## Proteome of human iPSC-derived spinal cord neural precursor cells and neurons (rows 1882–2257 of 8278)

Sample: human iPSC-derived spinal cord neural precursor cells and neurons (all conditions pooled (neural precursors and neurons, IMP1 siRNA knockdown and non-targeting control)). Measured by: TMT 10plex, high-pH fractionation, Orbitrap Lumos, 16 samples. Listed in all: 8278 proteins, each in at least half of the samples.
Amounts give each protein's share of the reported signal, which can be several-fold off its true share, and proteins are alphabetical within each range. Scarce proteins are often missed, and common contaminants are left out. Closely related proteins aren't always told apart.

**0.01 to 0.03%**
Aladin (AAAS) [Q9NRG9]; Multidrug resistance-associated protein 1 (ABCC1) [P33527]; ATP-binding cassette sub-family F member 2 (ABCF2) [Q9UG63]; Isobutyryl-CoA dehydrogenase, mitochondrial (ACAD8) [Q9UKU7]; Acyl-coenzyme A thioesterase 1 (ACOT1) [Q86TX2]; Acyl-coenzyme A thioesterase 9, mitochondrial (ACOT9) [Q9Y305]; Medium-chain acyl-CoA ligase ACSF2, mitochondrial (ACSF2) [Q96CM8]; Disintegrin and metalloproteinase domain-containing protein 10 (ADAM10) [O14672]; Adhesion G protein-coupled receptor L2 (ADGRL2) [O95490]; Adenylosuccinate lyase (ADSL) [P30566]; Actin filament-associated protein 1 (AFAP1) [Q8N556]; Protein argonaute-2 (AGO2) [Q9UKV8]; Axin interactor, dorsalization-associated protein (AIDA) [Q96BJ3]; Aminoacyl tRNA synthase complex-interacting multifunctional protein 2 (AIMP2) [Q13155]; AH receptor-interacting protein (AIP) [O00170]; Adenylate kinase 4, mitochondrial (AK4) [P27144]; A-kinase anchor protein 13 (AKAP13) [Q12802]; A-kinase anchor protein 17A (AKAP17A) [Q02040]; RAC-alpha serine/threonine-protein kinase (AKT1) [P31749]; Aldehyde dehydrogenase family 16 member A1 (ALDH16A1) [Q8IZ83]; Ankyrin repeat and LEM domain-containing protein 2 (ANKLE2) [Q86XL3]; Ankyrin repeat domain-containing protein 17 (ANKRD17) [O75179]; Ankyrin repeat and SAM domain-containing protein 1A (ANKS1A) [Q92625]; Acidic leucine-rich nuclear phosphoprotein 32 family member E (ANP32E) [Q9BTT0]; Amyloid beta precursor like protein 1 (APLP1) [P51693]; DCC-interacting protein 13-beta (APPL2) [Q8NEU8].
ADP-ribosylation factor 1 (ARF1) [P84077]; ADP-ribosylation factor GTPase-activating protein 1 (ARFGAP1) [Q8N6T3]; ADP-ribosylation factor GTPase-activating protein 3 (ARFGAP3) [Q9NP61]; Brefeldin A-inhibited guanine nucleotide-exchange protein 2 (ARFGEF2) [Q9Y6D5]; Arginine and glutamate-rich protein 1 (ARGLU1) [Q9NWB6]; Rho GTPase-activating protein 1 (ARHGAP1) [Q07960]; Rho GTPase-activating protein 12 (ARHGAP12) [Q8IWW6]; Rho GTPase-activating protein 5 (ARHGAP5) [Q13017]; E3 ubiquitin-protein ligase ARIH1 (ARIH1) [Q9Y4X5]; PRA1 family protein 3 (ARL6IP5) [O75915]; Damage-control phosphatase ARMT1 (ARMT1) [Q9H993]; Arpin (ARPIN) [Q7Z6K5]; Arf-GAP with SH3 domain, ANK repeat and PH domain-containing protein 1 (ASAP1) [Q9ULH1]; Outer mitochondrial transmembrane helix translocase (ATAD1) [Q8NBU5]; V-type proton ATPase subunit d 1 (ATP6V0D1) [P61421]; Attractin (ATRN) [O75882]; Bromodomain adjacent to zinc finger domain protein 2B (BAZ2B) [Q9UIF8]; B-cell receptor-associated protein 29 (BCAP29) [Q9UHQ4]; Bcl-2-like protein 13 (BCL2L13) [Q9BXK5]; Dual E2 ubiquitin-conjugating enzyme/E3 ubiquitin-protein ligase BIRC6 (BIRC6) [Q9NR09]; Ribosome biogenesis protein BMS1 homolog (BMS1) [Q14692]; Ribosome biogenesis protein BOP1 (BOP1) [Q14137]; Serine hydrolase BPHL (BPHL) [Q86WA6]; 3'(2'),5'-bisphosphate nucleotidase 1 (BPNT1) [O95861]; Ribosome biogenesis protein BRX1 homolog (BRIX1) [Q8TDN6]; BRO1 domain-containing protein BROX (BROX) [Q5VW32].
Transcription factor BTF3 (BTF3) [P20290]; VWFA and cache domain-containing protein 1 (CACHD1) [Q5VU97]; Voltage-dependent calcium channel beta subunit-associated regulatory protein (CBARP) [Q8N350]; Chromobox protein homolog 8 (CBX8) [Q9HC52]; Coiled-coil domain-containing protein 50 (CCDC50) [Q8IVM0]; Coiled-coil domain-containing protein 93 (CCDC93) [Q567U6]; Serine/threonine-protein kinase MRCK alpha (CDC42BPA) [Q5VT25]; Cdc42 effector protein 4 (CDC42EP4) [Q9H3Q1]; CUGBP Elav-like family member 1 (CELF1) [Q92879]; Centrosomal protein of 41 kDa (CEP41) [Q9BYV8]; Centrosomal protein of 97 kDa (CEP97) [Q8IW35]; Cofilin-2 (CFL2) [Q9Y281]; Chitinase domain-containing protein 1 (CHID1) [Q9BWS9]; N-chimaerin (CHN1) [P15882]; CDGSH iron-sulfur domain-containing protein 2 (CISD2) [Q8N5K1]; H(+)/Cl(-) exchange transporter 6 (CLCN6) [P51797]; Clathrin interactor 1 (CLINT1) [Q14677]; Carboxymethylenebutenolidase homolog (CMBL) [Q96DG6]; Cap-specific mRNA (nucleoside-2'-O-)-methyltransferase 1 (CMTR1) [Q8N1G2]; CCHC-type zinc finger nucleic acid binding protein (CNBP) [P62633]; Calponin-2 (CNN2) [Q99439]; CCR4-NOT transcription complex subunit 10 (CNOT10) [Q9H9A5]; CCR4-NOT transcription complex subunit 9 (CNOT9) [Q92600]; Contactin-associated protein-like 2 (CNTNAP2) [Q9UHC6]; COP9 signalosome complex subunit 5 (COPS5) [Q92905]; Cytochrome c oxidase subunit 5A, mitochondrial (COX5A) [P20674].
Protein cereblon (CRBN) [Q96SW2]; Protein disulfide isomerase CRELD1 (CRELD1) [Q96HD1]; Cartilage acidic protein 1 (CRTAC1) [Q9NQ79]; Quinone oxidoreductase (CRYZ) [Q08257]; Casein kinase II subunit alpha' (CSNK2A2) [P19784]; Casein kinase II subunit beta (CSNK2B) [P67870]; Pre-mRNA-splicing factor CWC22 homolog (CWC22) [Q9HCG8]; Cytochrome b5 type B (CYB5B) [O43169]; Cytoplasmic FMR1-interacting protein 1 (CYFIP1) [Q7L576]; CXXC motif containing zinc binding protein (CZIB) [Q9NWV4]; Aspartate--tRNA ligase, mitochondrial (DARS2) [Q6PI48]; Acyl-CoA-binding protein (DBI) [P07108]; N(G),N(G)-dimethylarginine dimethylaminohydrolase 1 (DDAH1) [O94760]; Probable ATP-dependent RNA helicase DDX27 (DDX27) [Q96GQ7]; ATP-dependent RNA helicase DDX54 (DDX54) [Q8TDD1]; Density-regulated protein (DENR) [O43583]; Putative ATP-dependent RNA helicase DHX57 (DHX57) [Q6P158]; Disco-interacting protein 2 homolog C (DIP2C) [Q9Y2E4]; Disks large homolog 4 (DLG4) [P78352]; DNA methyltransferase 1-associated protein 1 (DMAP1) [Q9NPF5]; Dystrophin (DMD) [P11532]; Dynamin-3 (DNM3) [Q9UQ16]; Dedicator of cytokinesis protein 4 (DOCK4) [Q8N1I0]; Developmentally-regulated GTP-binding protein 1 (DRG1) [Q9Y295]; Probable rRNA-processing protein EBP2 (EBNA1BP2) [Q99848]; Enhancer of mRNA-decapping protein 3 (EDC3) [Q96F86].
EGF-like repeat and discoidin I-like domain-containing protein 3 (EDIL3) [O43854]; Translation initiation factor eIF2B subunit epsilon (EIF2B5) [Q13144]; Eukaryotic translation initiation factor 4E (EIF4E) [P06730]; Engulfment and cell motility protein 2 (ELMO2) [Q96JJ3]; Elongin-B (ELOB) [Q15370]; BRCA2-interacting transcriptional repressor EMSY (EMSY) [Q7Z589]; Band 4.1-like protein 5 (EPB41L5) [Q9HCM4]; EVI5-like protein (EVI5L) [Q96CN4]; FAS-associated factor 1 (FAF1) [Q9UNN5]; Protein FAM114A2 (FAM114A2) [Q9NRY5]; Soluble lamin-associated protein of 75 kDa (FAM169A) [Q9Y6X4]; Protein FAM3C (FAM3C) [Q92520]; NADPH:adrenodoxin oxidoreductase, mitochondrial (FDXR) [P22570]; FYVE, RhoGEF and PH domain-containing protein 4 (FGD4) [Q96M96]; Acidic fibroblast growth factor intracellular-binding protein (FIBP) [O43427]; Peptidyl-prolyl cis-trans isomerase FKBP8 (FKBP8) [Q14318]; Forkhead box protein K1 (FOXK1) [P85037]; Fibronectin type III and SPRY domain-containing protein 1 (FSD1) [Q9BTV5]; FSD1-like protein (FSD1L) [Q9BXM9]; UAP56-interacting factor (FYTTD1) [Q96QD9]; Transcriptional repressor p66-alpha (GATAD2A) [Q86YP4]; Glycine amidinotransferase, mitochondrial (GATM) [P50440]; GRIP and coiled-coil domain-containing protein 2 (GCC2) [Q8IWJ2]; Ganglioside-induced differentiation-associated protein 1-like 1 (GDAP1L1) [Q96MZ0]; Lysophospholipase D GDPD1 (GDPD1) [Q8N9F7]; Gamma-glutamylcyclotransferase (GGCT) [O75223].
GRB10-interacting GYF protein 2 (GIGYF2) [Q6Y7W6]; ARF GTPase-activating protein GIT1 (GIT1) [Q9Y2X7]; Beta-galactosidase (GLB1) [P16278]; Glutaredoxin-3 (GLRX3) [O76003]; Glutaminase kidney isoform, mitochondrial (GLS) [O94925]; Guanine nucleotide-binding protein G(q) subunit alpha (GNAQ) [P50148]; Guanine nucleotide-binding protein G(z) subunit alpha (GNAZ) [P19086]; Guanine nucleotide-binding protein-like 3 (GNL3) [Q9BVP2]; Glucosamine-6-phosphate deaminase 1 (GNPDA1) [P46926]; G-rich sequence factor 1 (GRSF1) [Q12849]; Glutathione S-transferase Mu 2 (GSTM2) [P28161]; General transcription factor IIF subunit 1 (GTF2F1) [P35269]; General transcription factor IIF subunit 2 (GTF2F2) [P13984]; General transcription factor 3C polypeptide 2 (GTF3C2) [Q8WUA4]; General transcription factor 3C polypeptide 5 (GTF3C5) [Q9Y5Q8]; Histone H2AX (H2AX) [P16104]; Histidine--tRNA ligase, mitochondrial (HARS2) [P49590]; HEAT repeat-containing protein 5B (HEATR5B) [Q9P2D3]; Hydroxymethylglutaryl-CoA lyase, mitochondrial (HMGCL) [P35914]; High mobility group nucleosome-binding domain-containing protein 4 (HMGN4) [O00479]; Inactive hydroxysteroid dehydrogenase-like protein 1 (HSDL1) [Q3SXM5]; Integrin-linked kinase-associated serine/threonine phosphatase 2C (ILKAP) [Q9H0C8]; 2-hydroxyacyl-CoA lyase 2 (ILVBL) [A1L0T0]; Inositol monophosphatase 1 (IMPA1) [P29218]; Integrator complex subunit 4 (INTS4) [Q96HW7]; Importin-4 (IPO4) [Q8TEX9].
Integrin beta-4 (ITGB4) [P16144]; Integrin beta-8 (ITGB8) [P26012]; Protein IWS1 homolog (IWS1) [Q96ST2]; Janus kinase and microtubule-interacting protein 2 (JAKMIP2) [Q96AA8]; Junctional adhesion molecule C (JAM3) [Q9BX67]; Katanin p80 WD40 repeat-containing subunit B1 (KATNB1) [Q9BVA0]; Lysine-specific demethylase 5C (KDM5C) [P41229]; KH domain-containing, RNA-binding, signal transduction-associated protein 3 (KHDRBS3) [O75525]; Kynurenine--oxoglutarate transaminase 3 (KYAT3) [Q6YP21]; Laminin subunit beta-1 (LAMB1) [P07942]; Glutathione S-transferase LANCL1 (LANCL1) [O43813]; LanC-like protein 2 (LANCL2) [Q9NS86]; Leucine carboxyl methyltransferase 1 (LCMT1) [Q9UIC8]; Galectin-3-binding protein (LGALS3BP) [Q08380]; Endoplasmic reticulum junction formation protein lunapark (LNPK) [Q9C0E8]; Lysophosphatidylcholine acyltransferase 1 (LPCAT1) [Q8NF37]; Lipopolysaccharide-responsive and beige-like anchor protein (LRBA) [P50851]; Leucine-rich repeat-containing protein 57 (LRRC57) [Q8N9N7]; E3 ubiquitin-protein ligase LRSAM1 (LRSAM1) [Q6UWE0]; Protein LSM14 homolog A (LSM14A) [Q8ND56]; Putative RNA-binding protein Luc7-like 1 (LUC7L) [Q9NQ29]; Putative RNA-binding protein Luc7-like 2 (LUC7L2) [Q9Y383]; Acyl-protein thioesterase 2 (LYPLA2) [O95372]; Leucine zipper transcription factor-like protein 1 (LZTFL1) [Q9NQ48]; Dual specificity mitogen-activated protein kinase kinase 4 (MAP2K4) [P45985]; Serine/threonine-protein kinase MARK1 (MARK1) [Q9P0L2].
Cell surface glycoprotein MUC18 (MCAM) [P43121]; Methylcrotonoyl-CoA carboxylase subunit alpha, mitochondrial (MCCC1) [Q96RQ3]; RNA N(6)-adenosine-methyltransferase METTL16 (METTL16) [Q86W50]; Melanoma inhibitory activity protein 2 (MIA2) [Q96PC5]; E3 ubiquitin-protein ligase Midline-1 (MID1) [O15344]; Multiple inositol polyphosphate phosphatase 1 (MINPP1) [Q9UNW1]; MORC family CW-type zinc finger protein 3 (MORC3) [Q14149]; Multiple PDZ domain protein (MPDZ) [O75970]; 3-mercaptopyruvate sulfurtransferase (MPST) [P25325]; C-type mannose receptor 2 (MRC2) [Q9UBG0]; Double-strand break repair protein MRE11 (MRE11) [P49959]; Large ribosomal subunit protein uL11m (MRPL11) [Q9Y3B7]; Large ribosomal subunit protein mL44 (MRPL44) [Q9H9J2]; RNA-binding protein Musashi homolog 2 (MSI2) [Q96DH6]; Cytochrome c oxidase subunit 2 (MT-CO2) [P00403]; Poly(A) RNA polymerase, mitochondrial (MTPAP) [Q9NVV4]; Diphosphomevalonate decarboxylase (MVD) [P53602]; Mevalonate kinase (MVK) [Q03426]; Matrix-remodeling-associated protein 7 (MXRA7) [P84157]; MYG1 exonuclease (MYG1) [Q9HB07]; Unconventional myosin-IXb (MYO9B) [Q13459]; Myoferlin (MYOF) [Q9NZM1]; N-acetyl-D-glucosamine kinase (NAGK) [Q9UJ70]; N-acetylneuraminate-9-phosphate synthase (NANS) [Q9NR45]; Gamma-soluble NSF attachment protein (NAPG) [Q99747]; Nibrin (NBN) [O60934].
Neurocalcin-delta (NCALD) [P61601]; Condensin complex subunit 3 (NCAPG) [Q9BPX3]; Nuclear cap-binding protein subunit 3 (NCBP3) [Q53F19]; BOS complex subunit NCLN (NCLN) [Q969V3]; Cytochrome c oxidase subunit NDUFA4 (NDUFA4) [O00483]; Serine/threonine-protein kinase Nek9 (NEK9) [Q8TD19]; MKI67 FHA domain-interacting nucleolar phosphoprotein (NIFK) [Q9BYG3]; NF-kappa-B-repressing factor (NKRF) [O15226]; Glycylpeptide N-tetradecanoyltransferase 1 (NMT1) [P30419]; Nucleolar complex protein 3 homolog (NOC3L) [Q8WTT2]; Nucleolar protein 9 (NOP9) [Q86U38]; Neuroplastin (NPTN) [Q9Y639]; FMR1-interacting protein NUFIP2 (NUFIP2) [Q7Z417]; Nucleoporin p58/p45 (NUP58) [Q9BVL2]; Nuclear pore glycoprotein p62 (NUP62) [P37198]; Nuclear transport factor 2 (NUTF2) [P61970]; Inositol polyphosphate 5-phosphatase OCRL (OCRL) [Q01968]; Poly(A) polymerase alpha (PAPOLA) [P51003]; Pre-B-cell leukemia transcription factor-interacting protein 1 (PBXIP1) [Q96AQ6]; Pre-mRNA cleavage complex 2 protein Pcf11 (PCF11) [O94913]; Programmed cell death protein 5 (PDCD5) [O14737]; Programmed cell death protein 6 (PDCD6) [O75340]; Pyruvate dehydrogenase protein X component, mitochondrial (PDHX) [O00330]; PDZ domain-containing protein 8 (PDZD8) [Q8NEN9]; Pescadillo homolog (PES1) [O00541]; Peroxisomal biogenesis factor 19 (PEX19) [P40855].
Prefoldin subunit 1 (PFDN1) [O60925]; Prefoldin subunit 5 (PFDN5) [Q99471]; 6-phosphogluconolactonase (PGLS) [O95336]; Glycerol-3-phosphate phosphatase (PGP) [A6NDG6]; Membrane-associated progesterone receptor component 2 (PGRMC2) [O15173]; PHD finger-like domain-containing protein 5A (PHF5A) [Q7RTV0]; 14 kDa phosphohistidine phosphatase (PHPT1) [Q9NRX4]; GPI-anchor transamidase component PIGT (PIGT) [Q969N2]; Pyridoxal phosphate homeostasis protein (PLPBP) [O94903]; Phospholipid phosphatase-related protein type 3 (PLPPR3) [Q6T4P5]; Phosphomevalonate kinase (PMVK) [Q15126]; Calcium-independent phospholipase A2-gamma (PNPLA8) [Q9NP80]; GDP-fucose protein O-fucosyltransferase 1 (POFUT1) [Q9H488]; Protein O-glucosyltransferase 2 (POGLUT2) [Q6UW63]; Peptidyl-prolyl cis-trans isomerase F, mitochondrial (PPIF) [P30405]; Neurabin-1 (PPP1R9A) [Q9ULJ8]; Serine/threonine-protein phosphatase 2A 55 kDa regulatory subunit B alpha isoform (PPP2R2A) [P63151]; Serine/threonine-protein phosphatase 4 regulatory subunit 3A (PPP4R3A) [Q6IN85]; Serine/threonine-protein phosphatase 6 regulatory subunit 2 (PPP6R2) [O75170]; PR domain zinc finger protein 2 (PRDM2) [Q13029]; cAMP-dependent protein kinase catalytic subunit alpha (PRKACA) [P17612]; cAMP-dependent protein kinase type II-beta regulatory subunit (PRKAR2B) [P31323]; Protein kinase C alpha type (PRKCA) [P17252]; Pre-mRNA-splicing factor 38B (PRPF38B) [Q5VTL8]; Proteasome subunit beta type-4 (PSMB4) [P28070]; Proteasome activator complex subunit 2 (PSME2) [Q9UL46].
Proteasome activator complex subunit 3 (PSME3) [P61289]; Proteasome activator complex subunit 4 (PSME4) [Q14997]; Prostaglandin reductase 1 (PTGR1) [Q14914]; Serine/threonine-protein phosphatase 2A activator (PTPA) [Q15257]; Tyrosine-protein phosphatase non-receptor type 12 (PTPN12) [Q05209]; Receptor-type tyrosine-protein phosphatase alpha (PTPRA) [P18433]; Glycogen phosphorylase, liver form (PYGL) [P06737]; Dihydropteridine reductase (QDPR) [P09417]; Ras-related protein Rab-1B (RAB1B) [Q9H0U4]; Ras-related protein Rab-39B (RAB39B) [Q96DA2]; Geranylgeranyl transferase type-2 subunit alpha (RABGGTA) [Q92696]; RB1-inducible coiled-coil protein 1 (RB1CC1) [Q8TDY2]; Retinoblastoma-binding protein 5 (RBBP5) [Q15291]; Putative RNA-binding protein 15B (RBM15B) [Q8NDT2]; Rabenosyn-5 (RBSN) [Q9H1K0]; REST corepressor 3 (RCOR3) [Q9P2K3]; Retinol dehydrogenase 11 (RDH11) [Q8TC12]; Receptor expression-enhancing protein 5 (REEP5) [Q00765]; RAB11-binding protein RELCH (RELCH) [Q9P260]; Replication factor C subunit 1 (RFC1) [P35251]; Raftlin (RFTN1) [Q14699]; Regulator of microtubule dynamics protein 3 (RMDN3) [Q96TC7]; Large ribosomal subunit protein eL19 (RPL19) [P84098]; Large ribosomal subunit protein eL32 (RPL32) [P62910]; Small ribosomal subunit protein uS10 (RPS20) [P60866]; U3 small nucleolar RNA-interacting protein 2 (RRP9) [O43818].
Lysine-specific demethylase 9 (RSBN1) [Q5VWQ0]; RUS family member 1 (RUSF1) [Q96GQ5]; Deoxynucleoside triphosphate triphosphohydrolase SAMHD1 (SAMHD1) [Q9Y3Z3]; Myotubularin-related protein 13 (SBF2) [Q86WG5]; Protein SCAF11 (SCAF11) [Q99590]; Protein sidekick-2 (SDK2) [Q58EX2]; Nucleoporin SEH1 (SEH1L) [Q96EE3]; Methanethiol oxidase (SELENBP1) [Q13228]; Septin-11 (SEPTIN11) [Q9NVA2]; Splicing factor 3A subunit 2 (SF3A2) [Q15428]; Paired amphipathic helix protein Sin3b (SIN3B) [O75182]; Monocarboxylate transporter 1 (SLC16A1) [P53985]; Excitatory amino acid transporter 1 (SLC1A3) [P43003]; ADP/ATP translocase 2 (SLC25A5) [P05141]; Choline transporter-like protein 2 (SLC44A2) [Q8IWA5]; SWI/SNF-related matrix-associated actin-dependent regulator of chromatin subfamily B member 1 (SMARCB1) [Q12824]; Structural maintenance of chromosomes protein 6 (SMC6) [Q96SB8]; Telomerase-binding protein EST1A (SMG6) [Q86US8]; Survival of motor neuron-related-splicing factor 30 (SMNDC1) [O75940]; U2 small nuclear ribonucleoprotein B'' (SNRPB2) [P08579]; Sorting nexin-30 (SNX30) [Q5VWJ9]; Sorting nexin-4 (SNX4) [O95219]; Cytospin-B (SPECC1) [Q5M775]; Spondin-1 (SPON1) [Q9HCB6]; S1 RNA-binding domain-containing protein 1 (SRBD1) [Q8N5C6]; Helicase SRCAP (SRCAP) [Q6ZRS2].
Signal recognition particle receptor subunit beta (SRPRB) [Q9Y5M8]; Serine/arginine-rich splicing factor 11 (SRSF11) [Q05519]; Signal transducer and activator of transcription 1-alpha/beta (STAT1) [P42224]; STE20/SPS1-related proline-alanine-rich protein kinase (STK39) [Q9UEW8]; Striatin-interacting protein 1 (STRIP1) [Q5VSL9]; Striatin (STRN) [O43815]; Syntaxin-5 (STX5) [Q13190]; Syntaxin-binding protein 3 (STXBP3) [O00186]; Extracellular sulfatase Sulf-2 (SULF2) [Q8IWU5]; Transforming acidic coiled-coil-containing protein 2 (TACC2) [O95359]; Protein TANC2 (TANC2) [Q9HCD6]; TBC1 domain family member 13 (TBC1D13) [Q9NVG8]; Transducin beta-like protein 2 (TBL2) [Q9Y4P3]; Transducin beta-like protein 3 (TBL3) [Q12788]; Tudor and KH domain-containing protein (TDRKH) [Q9Y2W6]; Very-long-chain enoyl-CoA reductase (TECR) [Q9NZ01]; Teneurin-3 (TENM3) [Q9P273]; Protein TFG (TFG) [Q92734]; Trans-Golgi network integral membrane protein 2 (TGOLN2) [O43493]; Cytotoxic granule associated RNA binding protein TIA1 (TIA1) [P31483]; TIP41-like protein (TIPRL) [O75663]; Transmembrane 9 superfamily member 2 (TM9SF2) [Q99805]; Transmembrane 9 superfamily member 3 (TM9SF3) [Q9HD45]; Tomoregulin-1 (TMEFF1) [Q8IYR6]; Trimethyllysine dioxygenase, mitochondrial (TMLHE) [Q9NVH6]; Lamina-associated polypeptide 2, isoform alpha (TMPO) [P42166].
Protein O-mannosyl-transferase TMTC4 (TMTC4) [Q5T4D3]; TRAF2 and NCK-interacting protein kinase (TNIK) [Q9UKE5]; Trinucleotide repeat-containing gene 6B protein (TNRC6B) [Q9UPQ9]; Mitochondrial import receptor subunit TOM34 (TOMM34) [Q15785]; Torsin-1A-interacting protein 2 (TOR1AIP2) [Q8NFQ8]; Tumor protein D54 (TPD52L2) [O43399]; Thyroid receptor-interacting protein 11 (TRIP11) [Q15643]; Elongation factor Ts, mitochondrial (TSFM) [P43897]; Tubulin--tyrosine ligase-like protein 12 (TTLL12) [Q14166]; Gamma-tubulin complex component 3 (TUBGCP3) [Q96CW5]; Thioredoxin, mitochondrial (TXN2) [Q99757]; NEDD8-activating enzyme E1 catalytic subunit (UBA3) [Q8TBC4]; Ubiquitin domain-containing protein UBFD1 (UBFD1) [O14562]; UBX domain-containing protein 4 (UBXN4) [Q92575]; Ubiquitin carboxyl-terminal hydrolase isozyme L5 (UCHL5) [Q9Y5K5]; Cytochrome b-c1 complex subunit 8 (UQCRQ) [O14949]; Ubiquitin carboxyl-terminal hydrolase 15 (USP15) [Q9Y4E8]; Ubiquitin carboxyl-terminal hydrolase 48 (USP48) [Q86UV5]; Small subunit processome component 20 homolog (UTP20) [O75691]; Synaptic vesicle membrane protein VAT-1 homolog-like (VAT1L) [Q9HCJ6]; Guanine nucleotide exchange factor VAV2 (VAV2) [P52735]; Vacuolar protein sorting-associated protein 33B (VPS33B) [Q9H267]; VPS35 endosomal protein-sorting factor-like (VPS35L) [Q7Z3J2]; Vacuolar protein sorting-associated protein 53 homolog (VPS53) [Q5VIR6]; von Willebrand factor A domain-containing protein 8 (VWA8) [A3KMH1]; WASH complex subunit 4 (WASHC4) [Q2M389].
WD repeat and FYVE domain-containing protein 1 (WDFY1) [Q8IWB7]; WD repeat-containing protein 11 (WDR11) [Q9BZH6]; WD repeat-containing protein 18 (WDR18) [Q9BV38]; Wolframin (WFS1) [O76024]; Protein Wiz (WIZ) [O95785]; Solute carrier family 53 member 1 (XPR1) [Q9UBH6]; Tyrosine--tRNA ligase, mitochondrial (YARS2) [Q9Y2Z4]; YTH domain-containing protein 1 (YTHDC1) [Q96MU7]; Zinc finger CCCH domain-containing protein 7B (ZC3H7B) [Q9UGR2]; Zinc finger C3HC-type protein 1 (ZC3HC1) [Q86WB0]; Zinc finger CCHC domain-containing protein 8 (ZCCHC8) [Q6NZY4]; Zinc finger protein 609 (ZNF609) [O15014].